# At2g33590 CCR(Cinnamoyl coA:NADP oxidoreductase)-like 1, Arabidopsis thaliana

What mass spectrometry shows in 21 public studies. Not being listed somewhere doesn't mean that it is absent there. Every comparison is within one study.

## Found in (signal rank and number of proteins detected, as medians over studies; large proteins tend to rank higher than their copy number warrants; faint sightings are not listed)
  seed [#170 of 1000 (1 study)]
  dry seed [#320 of 2800 (1 study)]
  whole plant [#1900 of 4800 (2 studies, 1800 to 1900)]
  seedling [#2100 of 4800 (8 studies, middle half 1500 to 2300)]
  leaf [#1600 of 2800 (3 studies, 1400 to 1800)]
  leaf epidermis [#1900 of 3700 (1 study)]
  leaf epidermis (Arabidopsis thaliana with Fusarium graminearum) [#2000 of 3600 (1 study)]
  root [#3000 of 7600 (3 studies, 2300 to 4300)]
  cell suspension culture [#2600 of 4800 (1 study)]
  shoot [#3200 of 6100 (2 studies, 2700 to 3600)]

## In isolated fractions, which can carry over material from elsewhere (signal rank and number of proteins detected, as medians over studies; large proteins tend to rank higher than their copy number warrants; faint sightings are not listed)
  hypocotyl, cytosol [#480 of 2900 (1 study)]

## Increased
  pNHP2 line vs wild type, in leaves of 28-day-old Arabidopsis thaliana plants: 3.4x (n=3)
  nitrogen starvation vs control with nitrogen, in Arabidopsis thaliana Col-0 plants: 1.5x (n=4)
  nitrogen starvation vs control with nitrogen, in atg5 knockout, in Arabidopsis thaliana plants: 1.6x (n=4)
  nitrogen starvation vs control with nitrogen, in atg7 knockout, in Arabidopsis thaliana plants: 1.7x (n=4)
  nitrogen starvation vs control with nitrogen, in atg8 nine-gene mutant, in Arabidopsis thaliana plants: 1.7x (n=4)

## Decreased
  YFP-AFP2 overexpression vs dwa1 dwa2 double mutant, both in dwa1 dwa2 background, in dry seeds of Arabidopsis thaliana: 1.6x (n=3)
  72 h white light vs 0 h (etiolated), in whole seedlings of Arabidopsis thaliana Col-0 grown 3 days in the dark: 2.7x (n=3)
  96 h white light vs 0 h (etiolated), in whole seedlings of Arabidopsis thaliana Col-0 grown 3 days in the dark: 2.2x (n=3)
  bpg2 mutant with heterozygous uS10c deletion vs wild type, in 3-day-old Arabidopsis thaliana seedlings: 1.8x (n=3)